Chlorocebus sabaeus PHIP, Pleckstrin homology domain interacting protein

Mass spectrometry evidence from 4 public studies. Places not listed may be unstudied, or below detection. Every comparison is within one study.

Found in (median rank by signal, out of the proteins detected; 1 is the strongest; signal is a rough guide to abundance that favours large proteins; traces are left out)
- Vero E6 cells; rank 2200 of 5100 (2 studies, 1900 to 2600)
- Vero E6 cells (Chlorocebus sabaeus with Severe acute respiratory syndrome coronavirus 2); rank 2300 of 4400 (3 studies, 2200 to 2600)
- COS-7 cells; rank 3100 of 7900 (1 study)